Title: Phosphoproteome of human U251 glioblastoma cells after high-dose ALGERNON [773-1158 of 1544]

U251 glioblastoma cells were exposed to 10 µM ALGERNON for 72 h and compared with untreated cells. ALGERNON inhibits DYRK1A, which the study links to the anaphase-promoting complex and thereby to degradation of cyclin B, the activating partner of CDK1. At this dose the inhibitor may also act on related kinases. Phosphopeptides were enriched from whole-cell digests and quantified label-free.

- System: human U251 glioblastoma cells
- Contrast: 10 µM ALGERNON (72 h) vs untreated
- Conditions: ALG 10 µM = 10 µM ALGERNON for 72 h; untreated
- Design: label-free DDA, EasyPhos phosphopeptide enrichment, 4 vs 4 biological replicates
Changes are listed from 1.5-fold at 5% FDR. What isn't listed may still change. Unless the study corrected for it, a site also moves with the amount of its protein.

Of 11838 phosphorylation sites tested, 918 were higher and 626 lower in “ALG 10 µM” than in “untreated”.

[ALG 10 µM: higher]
RPAP1 S72 [Q9BWH6]: 2x, 4/4 agree; CLSPN S1156 [Q9HAW4]: 2x, 4/4 agree; SH2B3 S150 [Q9UQQ2]: 2x, 3/3 agree; MAP4K4 S900 [O95819]: 2x, 4/4 agree; CENPF S3083 [P49454]: 2x, 4/4 agree; DLGAP5 S812 [Q15398]: 2x, 3/3 agree; DYNC1LI2 S443 [O43237]: 2x, 4/4 agree; TMPO S351 [P42166]: 2x, 4/4 agree; MKI67 T1261 [P46013]: 2x, 4/4 agree; EIF4A3 S12 [P38919]: 2x, 4/4 agree; CCAR2 S124 [Q8N163]: 2x, 4/4 agree; LMNB1 T20 [P20700]: 2x, 4/4 agree; LAMTOR1 S27 [Q6IAA8]: 1.9x, 4/4 agree; MED24 S873 [O75448]: 1.9x, 4/4 agree; AKAP12 S286 [Q02952]: 1.9x, 4/4 agree; GORASP2 T225 [Q9H8Y8]: 1.9x, 3/3 agree; MKI67 S1740 [P46013]: 1.9x, 4/4 agree; STMN1 S38 [P16949]: 1.9x, 4/4 agree; NIBAN1 S926 [Q9BZQ8]: 1.9x, 4/4 agree; C8orf33 T19 [Q9H7E9]: 1.9x, 4/4 agree; CEBPZ S973 [Q03701]: 1.9x, 3/3 agree; MKI67 S1264 [P46013]: 1.9x, 3/3 agree; RSL1D1 T423 [O76021]: 1.9x, 4/4 agree; RBM17 S169 [Q96I25]: 1.9x, 3/3 agree; KIF4A T1181 [O95239]: 1.9x, 4/4 agree; MPZL1 S210 [O95297]: 1.9x, 4/4 agree; RB1 T821 [P06400]: 1.9x, 4/4 agree; LASP1 T68 [Q14847]: 1.9x, 3/3 agree; SLAIN2 S462 and/or S467 [Q9P270]: 1.9x, 4/4 agree.
NOP14 S96 [P78316]: 1.9x, 4/4 agree; DNMT1 S152 [P26358]: 1.9x, 4/4 agree; LMNB1 S23 [P20700]: 1.9x, 4/4 agree; POLR2C S124 [P19387]: 1.9x, 3/3 agree; PHLDB1 S220 and/or S223 [Q86UU1]: 1.9x, 3/3 agree; RANBP2 T19 and/or S21 [P49792]: 1.9x, 3/3 agree; SPAG9 S594 [O60271]: 1.9x, 4/4 agree; LIG1 S141 [P18858]: 1.9x, 4/4 agree; SSRP1 S659 [Q08945]: 1.9x, 4/4 agree; MSTO1 S143 [Q9BUK6]: 1.9x, 3/3 agree; OSBPL3 S251 [Q9H4L5]: 1.9x, 4/4 agree; CTTNBP2NL S560 and/or S563 [Q9P2B4]: 1.9x, 3/3 agree; ZYX S344 [Q15942]: 1.9x, 4/4 agree; MAP1B T2051 [P46821]: 1.9x, 4/4 agree; PI4K2A S9 [Q9BTU6]: 1.9x, 3/3 agree; PDCD6IP S730 [Q8WUM4]: 1.9x, 2/2 agree; ARHGAP29 S1144 [Q52LW3]: 1.9x, 3/3 agree; CHAF1B T419 [Q13112]: 1.9x, 4/4 agree; PXN S106 [P49023]: 1.9x, 4/4 agree; PMS2CL T53 [Q68D20]: 1.9x, 4/4 agree; MACIR S25 [Q96GV9]: 1.9x, 4/4 agree; RPAIN S7 [A0A0A0MSE7]: 1.9x, 4/4 agree; IRF2BPL S69 [Q9H1B7]: 1.9x, 3/3 agree; RASAL2 S665 [Q9UJF2]: 1.9x, 4/4 agree; BUB1 S596 [O43683]: 1.9x, 4/4 agree; RTN4 S7 [Q9NQC3]: 1.9x, 4/4 agree; CHAF1B S458 [Q13112]: 1.9x, 4/4 agree; RIF1 S1579 [Q5UIP0]: 1.9x, 4/4 agree; CEP170 S845 [Q5SW79]: 1.9x, 2/2 agree.
SCRIB T1342 [A0A0G2JNZ2]: 1.9x, 4/4 agree; LSM14B S154 [Q9BX40]: 1.9x, 4/4 agree; ANLN S54 [Q9NQW6]: 1.9x, 4/4 agree; OSBPL8 S65 [Q9BZF1]: 1.9x, 4/4 agree; ILF3 S812 [Q12906]: 1.9x, 4/4 agree; MCM7 S121 [P33993]: 1.9x, 4/4 agree; SRRM2 S2382 [Q9UQ35]: 1.9x, 3/3 agree; MKI67 S1291 [P46013]: 1.9x, 4/4 agree; LMNA T19 [P02545]: 1.9x, 3/3 agree; PRRC2C S779 [Q9Y520]: 1.9x, 4/4 agree; IRS2 S560 [Q9Y4H2]: 1.9x, 3/3 agree; AKAP12 T793 [Q02952]: 1.9x, 4/4 agree; KPNA2 S62 [P52292]: 1.9x, 4/4 agree; CDCA8 S219 [Q53HL2]: 1.9x, 4/4 agree; MYBBP1A S1232 [Q9BQG0]: 1.9x, 4/4 agree; SLC12A2 T266 [P55011]: 1.9x, 4/4 agree; TACC3 S317 [Q9Y6A5]: 1.9x, 4/4 agree; IRS2 T527 [Q9Y4H2]: 1.9x, 4/4 agree; MAP2 S1640 [P11137]: 1.9x, 4/4 agree; PCDH1 S962 [Q08174]: 1.9x, 3/3 agree; CRYAB S19 [E9PR44]: 1.9x, 4/4 agree; SETDB1 S1066 [Q15047]: 1.9x, 4/4 agree; CKAP2 S614 [Q8WWK9]: 1.9x, 3/3 agree; SPTBN1 S2341 [Q01082]: 1.9x, 4/4 agree; KNOP1 S387 [Q1ED39]: 1.9x, 4/4 agree; NIFK T234 and/or T238 [Q9BYG3]: 1.9x, 4/4 agree; ZNF106 S1025 and/or S1026 [Q9H2Y7]: 1.9x, 4/4 agree; BUB1B S543 [O60566]: 1.9x, 4/4 agree; NUP153 S522 [P49790]: 1.9x, 4/4 agree.
TFDP1 S23 [Q14186]: 1.9x, 4/4 agree; DNMT1 S154 [P26358]: 1.9x, 4/4 agree; YAP1 S340 [P46937]: 1.9x, 3/3 agree; RAD18 S471 [Q9NS91]: 1.9x, 3/3 agree; FAM83D S369 [Q9H4H8]: 1.9x, 4/4 agree; EGFR S1064 [P00533]: 1.9x, 4/4 agree; IRS1 S527 [P35568]: 1.9x, 4/4 agree; DYNC1LI1 S421 [Q9Y6G9]: 1.9x, 4/4 agree; NES S325 [P48681]: 1.9x, 4/4 agree; IRS2 S523 [Q9Y4H2]: 1.9x, 4/4 agree; ACIN1 T254 [Q9UKV3]: 1.9x, 4/4 agree; SLC4A2 S132 [P04920]: 1.9x, 4/4 agree; PAK1IP1 S320 [Q9NWT1]: 1.9x, 3/3 agree; KNSTRN S171 [Q9Y448]: 1.9x, 3/3 agree; NCAPH S87 [Q15003]: 1.9x, 4/4 agree; MKI67 S2223 [P46013]: 1.9x, 4/4 agree; MKI67 T1315 [P46013]: 1.9x, 4/4 agree; EPB41L3 T56 [Q9Y2J2]: 1.9x, 4/4 agree; SRRM2 S783 [Q9UQ35]: 1.9x, 4/4 agree; ZCCHC17 S114 [Q9NP64]: 1.9x, 4/4 agree; XRCC1 T257 [P18887]: 1.9x, 4/4 agree; UBAP2L S439 [Q14157]: 1.9x, 4/4 agree; EXOC4 T237 [Q96A65]: 1.9x, 4/4 agree; MAP4 T571 [P27816]: 1.9x, 4/4 agree; JPT2 S97 [Q9H910]: 1.9x, 3/3 agree; TET2 S1107 [Q6N021]: 1.9x, 4/4 agree; FIP1L1 S259 [Q6UN15]: 1.9x, 4/4 agree; NCAPH S432 [Q15003]: 1.8x, 4/4 agree; EMD S8 [P50402]: 1.8x, 4/4 agree.
MARCKS S101 [P29966]: 1.8x, 4/4 agree; NUP35 S279 [Q8NFH5]: 1.8x, 4/4 agree; NUP35 T275 [Q8NFH5]: 1.8x, 4/4 agree; IRF2BPL S547 [Q9H1B7]: 1.8x, 3/3 agree; WRN S1133 [Q14191]: 1.8x, 4/4 agree; ZEB1 S679 [P37275]: 1.8x, 4/4 agree; RAD21 S153 [O60216]: 1.8x, 3/3 agree; RILPL1 S346 [Q5EBL4]: 1.8x, 4/4 agree; RBBP5 S497 [Q15291]: 1.8x, 4/4 agree; TOP2A S4 [P11388]: 1.8x, 4/4 agree; TRPS1 S90 [Q9UHF7]: 1.8x, 4/4 agree; NR3C1 S267 [P04150]: 1.8x, 3/3 agree; IRS1 S1078 [P35568]: 1.8x, 4/4 agree; PPP1R14C S25 [Q8TAE6]: 1.8x, 4/4 agree; MKI67 S1253 [P46013]: 1.8x, 4/4 agree; HAUS6 S805 [Q7Z4H7]: 1.8x, 4/4 agree; HOOK3 S707 [Q86VS8]: 1.8x, 4/4 agree; INCENP T213 [Q9NQS7]: 1.8x, 4/4 agree; NDE1 S282 [Q9NXR1]: 1.8x, 4/4 agree; CDCA3 S87 [Q99618]: 1.8x, 4/4 agree; CLK3 S76 and/or S78 [P49761]: 1.8x, 4/4 agree; MARCKS S81 [P29966]: 1.8x, 4/4 agree; NELFA S230 and/or T239 [Q9H3P2]: 1.8x, 3/3 agree; ZFC3H1 S952 [O60293]: 1.8x, 4/4 agree; MGA S607 [Q8IWI9]: 1.8x, 4/4 agree; CCDC9 S202 [Q9Y3X0]: 1.8x, 4/4 agree; INCENP S91 and/or S94 [Q9NQS7]: 1.8x, 3/3 agree; TGFB1I1 S194 [O43294]: 1.8x, 4/4 agree; MARCKS S135 [P29966]: 1.8x, 4/4 agree.
HMGA1 T53 [P17096]: 1.8x, 4/4 agree; LEMD3 T209 [Q9Y2U8]: 1.8x, 4/4 agree; CENPC S177 [Q03188]: 1.8x, 3/3 agree; SELENOS S140 [Q9BQE4]: 1.8x, 4/4 agree; BRIP1 S206 [Q9BX63]: 1.8x, 4/4 agree; XRCC1 S266 [P18887]: 1.8x, 4/4 agree; NSD2 T544 [O96028]: 1.8x, 4/4 agree; NUP35 T280 [Q8NFH5]: 1.8x, 4/4 agree; KIF22 S543 [Q14807]: 1.8x, 4/4 agree; IRF2BPL S662 [Q9H1B7]: 1.8x, 4/4 agree; RB1 S249 [P06400]: 1.8x, 4/4 agree; CLASP2 S1029 [O75122]: 1.8x, 4/4 agree; KIFC1 S31 [Q9BW19]: 1.8x, 4/4 agree; LIG1 S76 [P18858]: 1.8x, 4/4 agree; PARD3 S728 [Q8TEW0]: 1.8x, 3/3 agree; AKAP10 S52 [O43572]: 1.8x, 4/4 agree; ADNP S709 [Q9H2P0]: 1.8x, 4/4 agree; UBAP2L S416 [Q14157]: 1.8x, 4/4 agree; MKI67 S2466 [P46013]: 1.8x, 4/4 agree; TIPIN T244 [Q9BVW5]: 1.8x, 4/4 agree; POLA2 T130 [Q14181]: 1.8x, 4/4 agree; MAP1B S1276 [P46821]: 1.8x, 4/4 agree; INCENP T239 [Q9NQS7]: 1.8x, 4/4 agree; MAP1B T1067 [P46821]: 1.8x, 4/4 agree; BUB1B S1043 [O60566]: 1.8x, 4/4 agree; DTL S485 [Q9NZJ0]: 1.8x, 3/3 agree; LIG1 S201 [P18858]: 1.8x, 4/4 agree; STUB1 S19 [Q9UNE7]: 1.8x, 4/4 agree; SFPQ S33 [P23246]: 1.8x, 4/4 agree.
NOP2 S732 [P46087]: 1.8x, 4/4 agree; PPP1R18 S224 [Q6NYC8]: 1.8x, 4/4 agree; SLC26A6 S752 [Q9BXS9]: 1.8x, 4/4 agree; NSRP1 T275 [Q9H0G5]: 1.8x, 4/4 agree; KIF4A S1225 [O95239]: 1.8x, 4/4 agree; MAP1B T1282 [P46821]: 1.8x, 4/4 agree; SEC22B S137 [O75396]: 1.8x, 4/4 agree; GTSE1 S734 [Q9NYZ3]: 1.8x, 4/4 agree; HUWE1 S3127 [Q7Z6Z7]: 1.8x, 4/4 agree; PTDSS1 S439 [P48651]: 1.8x, 3/3 agree; TICRR S838 [Q7Z2Z1]: 1.8x, 4/4 agree; CENPF S1726 [P49454]: 1.8x, 4/4 agree; CRYBG1 S1133 [Q9Y4K1]: 1.8x, 4/4 agree; EIF4B S219 [P23588]: 1.8x, 4/4 agree; PXN S126 [P49023]: 1.8x, 4/4 agree; NUSAP1 S311 [Q9BXS6]: 1.8x, 4/4 agree; LIG1 S66 [P18858]: 1.8x, 4/4 agree; TP53BP1 S1618 [Q12888]: 1.8x, 2/2 agree; CENPF S2911 [P49454]: 1.8x, 4/4 agree.

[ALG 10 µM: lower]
ERBIN S852 [Q96RT1]: 1.8x, 4/4 agree; DIDO1 S1714 [Q9BTC0]: 1.8x, 4/4 agree; VIM S10 [P08670]: 1.8x, 4/4 agree; HTT S430 [P42858]: 1.8x, 4/4 agree; SPP1 T227 [P10451]: 1.8x, 3/3 agree; GOLIM4 S538 [O00461]: 1.8x, 4/4 agree; MEPCE T213 [Q7L2J0]: 1.8x, 4/4 agree; PHACTR4 S464 [Q8IZ21]: 1.8x, 4/4 agree; KANSL3 S511 and/or S515 [Q9P2N6]: 1.8x, 4/4 agree; HDAC5 S611 [Q9UQL6]: 1.8x, 4/4 agree; PEAK1 S568 [Q9H792]: 1.7x, 2/2 agree; HNRNPA1 S4 [P09651]: 1.7x, 4/4 agree; NHERF1 S269 [O14745]: 1.7x, 4/4 agree; PNKP S114 [Q96T60]: 1.7x, 4/4 agree; AHNAK2 S294 [Q8IVF2]: 1.7x, 4/4 agree; G3BP1 S231 [Q13283]: 1.7x, 4/4 agree; DTX3L S9 [Q8TDB6]: 1.7x, 4/4 agree; ANP32A T15 [P39687]: 1.7x, 4/4 agree; CHAMP1 S145 [Q96JM3]: 1.7x, 4/4 agree; ACTN4/ACTN1/ACTN3 S159 [O43707]: 1.7x, 3/3 agree; ANKRD17 S2059 [O75179]: 1.7x, 4/4 agree; ZMYND8 S486 [Q9ULU4]: 1.7x, 4/4 agree; CA9 S102 [Q16790]: 1.7x, 4/4 agree; ATP2B1 T1165 [P20020]: 1.7x, 4/4 agree; HECTD1 S1567 [Q9ULT8]: 1.7x, 4/4 agree; LARP1 T526 [Q6PKG0]: 1.7x, 3/3 agree; ARAF T253 [P10398]: 1.7x, 4/4 agree.
ULK1 S638 [O75385]: 1.7x, 4/4 agree; WDR13 S70 and/or S74 [Q9H1Z4]: 1.7x, 4/4 agree; GEM S23 [P55040]: 1.7x, 3/3 agree; NFRKB S228 [Q6P4R8]: 1.7x, 4/4 agree; EIF4ENIF1 S564 [Q9NRA8]: 1.7x, 4/4 agree; FEZ1 S58 [Q99689]: 1.7x, 2/2 agree; ERGIC3 S116 [Q9Y282]: 1.7x, 4/4 agree; CLIP1 S143 [P30622]: 1.7x, 4/4 agree; HIRIP3 T84 [Q9BW71]: 1.7x, 4/4 agree; NKAP S149 [Q8N5F7]: 1.7x, 4/4 agree; VIM S205 [P08670]: 1.7x, 4/4 agree; GPRASP2 S328 and/or S330 [Q96D09]: 1.7x, 4/4 agree; POGZ S1367 [Q7Z3K3]: 1.7x, 3/3 agree; DCAF6 T654 and/or S657 [Q58WW2]: 1.7x, 4/4 agree; DTX3L S532 [Q8TDB6]: 1.7x, 4/4 agree; LIMK1 S310 [P53667]: 1.7x, 4/4 agree; CAPS S126 [Q13938]: 1.7x, 4/4 agree; ULK1 S477 and/or S479 [O75385]: 1.7x, 3/3 agree; DLG5 S1254 [Q8TDM6]: 1.7x, 4/4 agree; PCMTD2 S310 [Q9NV79]: 1.7x, 2/2 agree; ENSA S2 [O43768]: 1.7x, 4/4 agree; UTP20 T1741 [O75691]: 1.7x, 4/4 agree; TP53BP1 T1756 [Q12888]: 1.7x, 4/4 agree; PDHA1 S300 [P08559]: 1.7x, 4/4 agree; DCP1A S523 [Q9NPI6]: 1.7x, 4/4 agree; MAST4 S1370 [O15021]: 1.7x, 4/4 agree; PHLDB2 T404 [Q86SQ0]: 1.7x, 4/4 agree.
RALBP1 S92 and/or S93 [Q15311]: 1.7x, 4/4 agree; CNN3 S323 [Q15417]: 1.7x, 4/4 agree; KIAA1958 S291 [Q8N8K9]: 1.7x, 4/4 agree; RERE S679 [Q9P2R6]: 1.7x, 4/4 agree; EIF3G T41 [O75821]: 1.7x, 4/4 agree; CTNND2 S276 [Q9UQB3]: 1.7x, 4/4 agree; MAP1A S1818 [P78559]: 1.7x, 4/4 agree; DIDO1 S1040 [Q9BTC0]: 1.7x, 4/4 agree; TTYH3 S519 [Q9C0H2]: 1.7x, 3/3 agree; ZDHHC8 S299 and/or S302 [Q9ULC8]: 1.7x, 4/4 agree; C10orf11 S181 [A0A087WWI0]: 1.7x, 4/4 agree; PLEC S4382 [Q15149]: 1.7x, 4/4 agree; DLG5 T984 [Q8TDM6]: 1.7x, 4/4 agree; CDH11 S714 [P55287]: 1.7x, 4/4 agree; BIN1 S303 [O00499]: 1.7x, 4/4 agree; JMY S713 [Q8N9B5]: 1.7x, 3/3 agree; FMN2 T345 [Q9NZ56]: 1.7x, 4/4 agree; CCNK S9 [O75909]: 1.7x, 2/2 agree; MIA3 S876 [Q5JRA6]: 1.7x, 4/4 agree; SRRM1 S526 [Q8IYB3]: 1.7x, 4/4 agree; SQSTM1 S361 [Q13501]: 1.7x, 4/4 agree; UBR4 S2722 [Q5T4S7]: 1.7x, 4/4 agree; SIPA1L1 S1549 [O43166]: 1.7x, 3/3 agree; SCRIB S1581 [A0A0G2JNZ2]: 1.7x, 4/4 agree; SRRM1 S530 [Q8IYB3]: 1.7x, 4/4 agree; RFX3 S664 [P48380]: 1.7x, 3/3 agree; RASAL2 T620 [Q9UJF2]: 1.6x, 4/4 agree.
CAMSAP1 S722 [Q5T5Y3]: 1.6x, 4/4 agree; NMT2 S66 [O60551]: 1.6x, 4/4 agree; TOP2B S1466 [Q02880]: 1.6x, 4/4 agree; ULK1 S716 [O75385]: 1.6x, 4/4 agree; PPP2R3A S692 [Q06190]: 1.6x, 4/4 agree; RBM15B S265 [Q8NDT2]: 1.6x, 4/4 agree; RAB13 S178 [P51153]: 1.6x, 4/4 agree; SRRM1 S773 [Q8IYB3]: 1.6x, 4/4 agree; TJP1 S617 [Q07157]: 1.6x, 4/4 agree; MAP1A S1172 [P78559]: 1.6x, 4/4 agree; ZDHHC5 S296 and/or S299 [Q9C0B5]: 1.6x, 4/4 agree; KANK2 T14 [Q63ZY3]: 1.6x, 4/4 agree; DCLK1 S307 [O15075]: 1.6x, 4/4 agree; DMXL1 S1970 [Q9Y485]: 1.6x, 4/4 agree; SIPA1L1 S1734 [O43166]: 1.6x, 4/4 agree; PPP1R9B S192 [Q96SB3]: 1.6x, 3/3 agree; DLG1 S575 [Q12959]: 1.6x, 3/3 agree; PI4KA T250 [P42356]: 1.6x, 2/2 agree; SIPA1L1 S1588 [O43166]: 1.6x, 4/4 agree; BACH1 S445 [O14867]: 1.6x, 3/3 agree; SP3 S73 [Q02447]: 1.6x, 4/4 agree; ERBB2 S1054 [P04626]: 1.6x, 4/4 agree; SRRM2 S1857 [Q9UQ35]: 1.6x, 4/4 agree; DLG5 S1000 [Q8TDM6]: 1.6x, 4/4 agree; DNM1 S778 [Q05193]: 1.6x, 4/4 agree; KLHL22 T605 [Q53GT1]: 1.6x, 4/4 agree; RICTOR S1385 [Q6R327]: 1.6x, 3/3 agree.
SLTM S553 [Q9NWH9]: 1.6x, 4/4 agree; DCAF6 S847 and/or S850 [Q58WW2]: 1.6x, 4/4 agree; TAF10 S44 [Q12962]: 1.6x, 4/4 agree; PKP4 S512 [Q99569]: 1.6x, 4/4 agree; MAP1A S1069 [P78559]: 1.6x, 4/4 agree; ITSN2 S867 [A0A087WVF7]: 1.6x, 4/4 agree; HUWE1 S1395 [Q7Z6Z7]: 1.6x, 4/4 agree; PKP4 S515 [Q99569]: 1.6x, 4/4 agree; APBA1 S83 [Q02410]: 1.6x, 4/4 agree; ABCC3 S908 [O15438]: 1.6x, 4/4 agree; RLIM S228 and/or S230 [Q9NVW2]: 1.6x, 2/2 agree; CEP170 T1055 and/or T1058 and/or S1059 [Q5SW79]: 1.6x, 3/3 agree; APBA1 S80 [Q02410]: 1.6x, 3/3 agree; NOL8 S1082 and/or S1083 and/or S1084 [Q76FK4]: 1.6x, 4/4 agree; EIF4G3 S495 [O43432]: 1.6x, 4/4 agree; AHNAK S5857 [Q09666]: 1.6x, 4/4 agree; WASF1 S310 [Q92558]: 1.6x, 4/4 agree; ATP2B1 S1155 [P20020]: 1.6x, 4/4 agree; UNC93B1 S547 and/or S550 [Q9H1C4]: 1.6x, 4/4 agree; NMT2 S68 [O60551]: 1.6x, 4/4 agree; ULK1 S719 [O75385]: 1.6x, 3/3 agree; TNC S70 [P24821]: 1.6x, 3/3 agree; ARHGEF11 S255 [O15085]: 1.6x, 3/3 agree; SLC26A2 S16 [P50443]: 1.6x, 4/4 agree; TP53BP2 S480 [Q13625]: 1.6x, 4/4 agree; MAP1B S343 [P46821]: 1.6x, 4/4 agree; MAP3K20 S633 [Q9NYL2]: 1.6x, 4/4 agree.
MAP1A S1326 [P78559]: 1.6x, 4/4 agree; CTNND2 S534 [Q9UQB3]: 1.6x, 4/4 agree; TNRC6B S879 [Q9UPQ9]: 1.6x, 3/3 agree; BLTP1 S4613 [Q2LD37]: 1.6x, 4/4 agree; SPP1 S303 [P10451]: 1.6x, 4/4 agree; ARFGEF2 S1525 and/or S1528 [Q9Y6D5]: 1.6x, 4/4 agree; GPATCH8 S981 [Q9UKJ3]: 1.6x, 3/3 agree; SLC7A6OS S258 and/or S259 [Q96CW6]: 1.6x, 4/4 agree; PLEKHF1 S227 [Q96S99]: 1.6x, 4/4 agree; NAV1 S754 [Q8NEY1]: 1.6x, 4/4 agree; CTNND2 S537 [Q9UQB3]: 1.6x, 4/4 agree; TP53BP1 S222 [Q12888]: 1.6x, 4/4 agree; TMEM87B S534 [Q96K49]: 1.6x, 3/3 agree; SPTBN1 T2320 [Q01082]: 1.6x, 4/4 agree; HIRIP3 S87 [Q9BW71]: 1.6x, 4/4 agree; TSC22D4 S62 [Q9Y3Q8]: 1.6x, 4/4 agree; SASH1 S721 [O94885]: 1.6x, 4/4 agree; MYO1C S864 [O00159]: 1.6x, 2/2 agree; NAV1 S391 [Q8NEY1]: 1.6x, 4/4 agree; GPRC5B S362 [Q9NZH0]: 1.6x, 3/3 agree; NSFL1C S114 [Q9UNZ2]: 1.6x, 4/4 agree; REEP3 T201 [Q6NUK4]: 1.6x, 4/4 agree; MICALL2 S658 [Q8IY33]: 1.6x, 4/4 agree; CLASP2 S364 [O75122]: 1.6x, 4/4 agree; OPHN1 S652 [O60890]: 1.6x, 4/4 agree; FMN2 S295 [Q9NZ56]: 1.6x, 4/4 agree; NDRG1 T328 [Q92597]: 1.6x, 4/4 agree.
BCL9 S104 [O00512]: 1.6x, 4/4 agree; SUPT7L S108 [O94864]: 1.6x, 4/4 agree; CYBRD1 S253 [Q53TN4]: 1.6x, 2/2 agree; HELZ S1317 [P42694]: 1.6x, 4/4 agree; ARHGEF2 T945 and/or S947 [Q92974]: 1.6x, 3/3 agree; PARN S623 [O95453]: 1.6x, 4/4 agree; INO80B S351 [Q9C086]: 1.6x, 4/4 agree; RNF213 S1258 [Q63HN8]: 1.6x, 4/4 agree; BAIAP2 S454 [Q9UQB8]: 1.6x, 4/4 agree; TAF11 S7 [Q15544]: 1.6x, 4/4 agree; RIPK2 S363 [O43353]: 1.6x, 4/4 agree; ULK1 S467 and/or S469 [O75385]: 1.6x, 2/2 agree; ERBIN S1286 [Q96RT1]: 1.6x, 4/4 agree; SRRM1 S524 [Q8IYB3]: 1.6x, 4/4 agree; MAP1B S1427 [P46821]: 1.6x, 4/4 agree; ABCF1 S105 [Q8NE71]: 1.6x, 4/4 agree; ARHGEF40 S262 [Q8TER5]: 1.6x, 4/4 agree; SCRIB S504 [A0A0G2JNZ2]: 1.6x, 4/4 agree; UQCRC1 S107 [P31930]: 1.6x, 4/4 agree; MAP1A S2449 [P78559]: 1.5x, 4/4 agree; DLG5 S1209 [Q8TDM6]: 1.5x, 3/3 agree; REEP3 S210 [Q6NUK4]: 1.5x, 4/4 agree; CTNNA2 S640 [P26232]: 1.5x, 4/4 agree; NCOR2 S1778 [Q9Y618]: 1.5x, 4/4 agree; CLIP2 S923 [Q9UDT6]: 1.5x, 4/4 agree; ITGA5 S127 [P08648]: 1.5x, 4/4 agree; PRUNE2 S2866 [Q8WUY3]: 1.5x, 4/4 agree.
PKP4 S273 [Q99569]: 1.5x, 3/3 agree; TNKS1BP1 S672 [Q9C0C2]: 1.5x, 4/4 agree; SPECC1 S55 [Q5M775]: 1.5x, 4/4 agree; FAM234A S21 [Q9H0X4]: 1.5x, 4/4 agree.